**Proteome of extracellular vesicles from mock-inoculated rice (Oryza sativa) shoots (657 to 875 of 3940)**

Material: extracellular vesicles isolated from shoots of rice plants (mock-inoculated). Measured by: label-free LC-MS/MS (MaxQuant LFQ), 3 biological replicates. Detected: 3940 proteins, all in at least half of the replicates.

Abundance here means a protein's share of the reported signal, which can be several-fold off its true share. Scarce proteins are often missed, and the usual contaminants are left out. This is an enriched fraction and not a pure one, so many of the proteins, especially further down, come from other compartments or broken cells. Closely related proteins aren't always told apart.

Gene name	Protein	Amount (%)
RPT1B/RPT1A	26S proteasome regulatory subunit 7B	0.024
PFP-ALPHA	Pyrophosphate--fructose 6-phosphate 1-phosphotransferase subunit alpha	0.024
ACA5	Calcium-transporting ATPase 5, plasma membrane-type	0.024
Os07g0585100	Os07g0585100 protein	0.024
LOC_Os12g44230	HIPL1 protein, putative, expressed	0.024
Os12g0623900	5-methyltetrahydropteroyltriglutamate--homocysteine methyltransferase 1	0.024
Os02g0830100	oligopeptidase A	0.024
Os02g0712700	Os02g0712700 protein	0.024
Os02g0637000	Putative ripening-related protein 2	0.023
Os04g0513000	Os04g0513000 protein	0.023
Os02g0662100	Os02g0662100 protein	0.023
NAP1;1	Nucleosome assembly protein 1;1	0.023
Os02g0804100	40S ribosomal protein S30	0.023
Os06g0128200	LIMR family protein Os06g0128200	0.023
Os05g0375400	Os05g0375400 protein	0.023
Os09g0513600	Os09g0513600 protein	0.023
Os06g0196300	Peroxiredoxin Q, chloroplastic	0.023
Os01g0700000	Os01g0700000 protein	0.023
Cht6	Chitinase 6	0.023
RCS1	Cysteine synthase	0.023
Os11g0174000	Coatomer subunit beta-1	0.023
EXPB2	Expansin-B2	0.023
Os10g0397400	Os10g0397400 protein	0.023
Os06g0687700	CCT-eta	0.023
LOC_Os03g22880	Nucleolar protein 56	0.023
Os01g0312500	Pectinesterase	0.023
SAM2	S-adenosylmethionine synthase 2	0.023
Os02g0105500	Os02g0105500 protein	0.023
NSF	Vesicle-fusing ATPase	0.023
Os05g0574400	Malate dehydrogenase	0.023
GAPC3	Glyceraldehyde-3-phosphate dehydrogenase 3, cytosolic	0.023
Os07g0134200	non-specific serine/threonine protein kinase	0.022
LOC_Os12g25710	proline--tRNA ligase	0.022
Os01g0611000	Os01g0611000 protein	0.022
KMK0024M20.9	Os06g0156600 protein	0.022
Os04g0629500	Thioredoxin-like protein CXXS1	0.022
Aldh2b	Aldehyde dehydrogenase ALDH2b	0.022
LOC_Os10g10244	Alanine--tRNA ligase	0.022
LOC_Os03g17180	ABC transporter family protein, putative, expressed	0.022
LOC_Os12g07220	Expressed protein	0.022
LOC_Os12g43440	Os12g0630100 protein	0.022
LOC_Os03g03830	EF hand family protein, expressed	0.022
Os09g0252100	Os09g0252100 protein	0.022
Os01g0120800	Eukaryotic translation initiation factor 3 large subunit	0.022
Os07g0148800	Os07g0148800 protein	0.022
CPK13	Calcium-dependent protein kinase 13	0.022
Os06g0714200	Os06g0714200 protein	0.022
Os05g0350600	Os05g0350600 protein	0.022
HXK5	Hexokinase-5	0.022
Os02g0198600	Os02g0198600 protein	0.022
LOC_Os10g38700	Glutathione S-transferase	0.022
Os08g0224500	glucan endo-1,3-beta-D-glucosidase	0.022
LOC_Os03g15900	Os03g0265700 protein	0.021
LOC_Os11g13750	Expressed protein	0.021
Os03g0717000	Os03g0717000 protein	0.021
CSP2	Cold shock domain protein 2	0.021
ADK-B	Adenylate kinase 4	0.021
LOC_Os11g07670	Dirigent protein	0.021
Os04g0551200	Malate dehydrogenase	0.021
Os02g0634900	Proteasome subunit alpha type	0.021
Os06g0254700	Os06g0254700 protein	0.021
Os05g0147400	Chaperonin protein	0.021
LOC_Os03g59590	Mitochondrial Rho GTPase	0.021
Os01g0587000	Probable V-type proton ATPase subunit d	0.021
Os08g0511900	Os08g0511900 protein	0.021
TOC75	Protein TOC75, chloroplastic	0.021
Os04g0103200	Eukaryotic translation initiation factor 3 subunit M	0.021
P0618H09.12	Os07g0674400 protein	0.021
LOC_Os10g36500	Os10g0508700 protein	0.021
OST48	Dolichyl-diphosphooligosaccharide--protein glycosyltransferase 48 kDa subunit	0.021
Os04g0551800	T-complex protein 1 subunit alpha	0.021
PDIL2-3	Protein disulfide isomerase-like 2-3	0.021
Os03g0656100	Os03g0656100 protein	0.02
LOC_Os10g41410	Nucleoside diphosphate kinase	0.02
ILL1	IAA-amino acid hydrolase ILR1-like 1	0.02
Os02g0220500	Elongation factor 1-gamma 2	0.02
Os08g0206900	Os08g0206900 protein	0.02
Os07g0575100	Os07g0575100 protein	0.02
Os05g0501300	NAD(P)H dehydrogenase (quinone)	0.02
Os02g0109800	Os02g0109800 protein	0.02
RPN2	Dolichyl-diphosphooligosaccharide--protein glycosyltransferase subunit 2	0.02
LTP110-A	Non-specific lipid-transfer protein 3	0.02
Os01g0710700	Phospholipase A1-II 5	0.02
GLN2	Glutamine synthetase, chloroplastic	0.02
LOC_Os10g35810	Os10g0502000 protein	0.02
Os02g0521300	Os02g0521300 protein	0.02
MUB3	Membrane-anchored ubiquitin-fold protein 3	0.02
Os06g0111400	Os06g0111400 protein	0.02
Os01g0756600	Os01g0756600 protein	0.02
ADH1	Alcohol dehydrogenase 1	0.02
LOC_Os03g61010	non-specific serine/threonine protein kinase	0.02
Os05g0529400	Os05g0529400 protein	0.02
Os06g0247800	dynamin GTPase	0.02
Os08g0401800	phospholipase D	0.02
Os04g0685200	Os04g0685200 protein	0.02
PHOT1A	Phototropin-1A	0.02
Os01g0760600	Aspartate aminotransferase, cytoplasmic	0.02
LOC_Os03g52490	Expressed protein	0.02
Os04g0398500	Cytochrome b-c1 complex subunit Rieske, mitochondrial	0.02
Os04g0528300	Os04g0528300 protein	0.02
Os10g0508000	Os10g0508000 protein	0.019
Os07g0281700	Putative aldehyde oxidase-like protein	0.019
LOC_Os03g04220	glutathione transferase	0.019
49D11.11	Os02g0708400 protein	0.019
LOC_Os03g56300	NADH-ubiquinone oxidoreductase 23 kDa subunit, mitochondrial, putative, expressed	0.019
REM4.1	Remorin 4.1	0.019
GF14A	14-3-3-like protein GF14-A	0.019
Os09g0467200	glutathione transferase	0.019
Os07g0621300	Os07g0621300 protein	0.019
RAP	Aspartic proteinase	0.019
Os06g0562600	T-complex protein 1 subunit epsilon	0.019
COX2	Cytochrome c oxidase subunit 2	0.019
NCL1	Sodium/calcium exchanger NCL1	0.019
Os01g0372700	asparagine--tRNA ligase	0.019
Os01g0803200	Cysteine proteinase inhibitor 1	0.019
LOC_Os10g20630	Os10g0346600 protein	0.019
PPT1	Phosphoenolpyruvate/phosphate translocator 1, chloroplastic	0.019
Os01g0102700	Os01g0102700 protein	0.019
Os02g0122500	Os02g0122500 protein	0.019
Os01g0866300	Os01g0866300 protein	0.019
Os07g0222200	Os07g0222200 protein	0.019
ROMT-15	Tricin synthase 1	0.019
Os05g0230600	ER membrane protein complex subunit 1	0.019
LOC_Os12g17910	60 kDa chaperonin alpha subunit	0.019
TUBB7	Tubulin beta-7 chain	0.019
LOC_Os03g14690	V-type proton ATPase subunit a	0.019
Os02g0664000	Glutathione peroxidase	0.019
Os06g0708500	Peptidyl-prolyl cis-trans isomerase	0.018
NAP1;2	Nucleosome assembly protein 1;2	0.018
LOC_Os03g16960	33 kDa secretory protein, putative, expressed	0.018
PAG1	Proteasome subunit alpha type-3	0.018
Os07g0626500	non-specific serine/threonine protein kinase	0.018
OsRPN12	26S proteasome regulatory particle non-ATPase subunit12	0.018
APX2	L-ascorbate peroxidase 2, cytosolic	0.018
SUS6	Sucrose synthase 6	0.018
Os01g0253300	Importin subunit alpha-1a	0.018
Os04g0435500	Os04g0435500 protein	0.018
Os02g0325100	26S proteasome regulatory subunit 6B homolog	0.018
Os01g0124650	Os01g0124650 protein	0.018
Os05g0481100	non-specific serine/threonine protein kinase	0.018
Os12g0615400	2-methyl-6-phytyl-1,4-hydroquinone methyltransferase 2, chloroplastic	0.018
Os06g0594100	3-hydroxyisobutyryl-CoA hydrolase	0.018
Os04g0602100	Thylakoid lumenal 29 kDa protein, chloroplastic	0.018
LOC_Os11g16320	ER membrane protein complex subunit 10	0.018
LOC_Os10g05730	Armadillo/beta-catenin-like repeat family protein, expressed	0.018
HCF136	Photosystem II stability/assembly factor HCF136, chloroplastic	0.018
GER5	Germin-like protein 8-14	0.018
LOC_Os03g16800	Clathrin assembly protein, putative, expressed	0.018
Os02g0793100	Os02g0793100 protein	0.018
OSJNBb0043H23.11	Os05g0222200 protein	0.018
Os01g0142800	Os01g0142800 protein	0.018
CYP74A2	Allene oxide synthase 2	0.017
LOC_Os03g27260	40S ribosomal protein S6	0.017
Os08g0548900	Proteasome subunit alpha type-7-A	0.017
Os06g0114500	Os06g0114500 protein	0.017
LOC_Os11g24610	60S ribosomal protein L38, putative, expressed	0.017
Os07g0109500	Os07g0109500 protein	0.017
LOC_Os11g01300	Os11g0104050 protein	0.017
Os01g0673600	Os01g0673600 protein	0.017
Os06g0602600	Os06g0602600 protein	0.017
Os03g0429000	Cysteine proteinase inhibitor 8	0.017
Os01g0868900	Os01g0868900 protein	0.017
Os12g0568800	Os12g0568800 protein	0.017
LOC_Os12g17310	Myosin heavy chain, putative, expressed	0.017
Os07g0114400	Casein kinase II subunit alpha	0.017
Os09g0279400	Os09g0279400 protein	0.017
Os07g0539400	Os07g0539400 protein	0.017
H3	Histone H3.3	0.017
Os04g0499300	Eukaryotic translation initiation factor isoform 4G-1	0.017
Os02g0822300	Os02g0822300 protein	0.017
LOC_Os12g32240	Eukaryotic translation initiation factor 5A	0.017
OsRPN11	26S proteasome regulatory particle non-ATPase subunit11	0.017
TPP2	Tripeptidyl-peptidase 2	0.017
OEP24	Outer envelope pore protein 24, chloroplastic	0.017
BRI1	Brassinosteroid LRR receptor kinase BRI1	0.017
Os07g0510900	Os07g0510900 protein	0.016
Os02g0186500	Os02g0186500 protein	0.016
Os01g0799900	Os01g0799900 protein	0.016
Os01g0338000	Os01g0338000 protein	0.016
PORB	Protochlorophyllide reductase B, chloroplastic	0.016
RPL12-2	Large ribosomal subunit protein bL12c	0.016
OsPBA1	Proteasome subunit beta	0.016
Os09g0355400	non-specific serine/threonine protein kinase	0.016
LOC_Os10g17280	ATP synthase subunit gamma, mitochondrial	0.016
Os05g0353400	Importin-beta1	0.016
TBP2	26S proteasome regulatory subunit 4 homolog	0.016
tom1	Os02g0697300 protein	0.016
Os04g0423400	Os04g0423400 protein	0.016
Os02g0797500	Aspartate aminotransferase	0.016
Os07g0546000	isopentenyl-diphosphate Delta-isomerase	0.016
LOC_Os10g01100	non-specific serine/threonine protein kinase	0.016
Os01g0323000	non-specific serine/threonine protein kinase	0.016
Os06g0220000	Os06g0220000 protein	0.016
LOC_Os03g12140	glucan endo-1,3-beta-D-glucosidase	0.016
PLD2	Phospholipase D alpha 2	0.016
Os02g0321900	Ribosomal protein	0.016
Os06g0196600	3-oxoacyl-[acyl-carrier-protein] synthase	0.016
LOC_Os03g01910	Nascent polypeptide-associated complex subunit beta	0.016
PBF1	Proteasome subunit beta type-1	0.016
Os09g0444200	phospholipid:diacylglycerol acyltransferase	0.016
RGB1	Guanine nucleotide-binding protein subunit beta	0.015
Os04g0390000	2-oxoglutarate dehydrogenase, mitochondrial	0.015
Os09g0253000	Os09g0253000 protein	0.015
Os07g0597000	Eukaryotic translation initiation factor 5A	0.015
LOC_Os03g60620	Heat shock cognate 70 kDa protein 2, putative, expressed	0.015
LOC_Os03g53270	Os03g0744600 protein	0.015
Os08g0171700	Os08g0171700 protein	0.015
Os02g0729400	Os02g0729400 protein	0.015
Os07g0551300	Receptor-like serine/threonine-protein kinase	0.015
Os09g0543100	Phospholipase D	0.015
Os06g0152100	Profilin LP04	0.015
Os06g0687800	Os06g0687800 protein	0.015
Os07g0162500	Os07g0162500 protein	0.015
Os03g0399800	Os03g0399800 protein	0.015
LOC_Os03g21370	Expressed protein	0.015
DPK3	non-specific serine/threonine protein kinase	0.015
rps8	Small ribosomal subunit protein uS8c	0.015
LOC_Os12g14070	70 kDa heat shock protein	0.015
LOC_Os03g63480	Ankyrin repeat domain protein 2, putative, expressed	0.015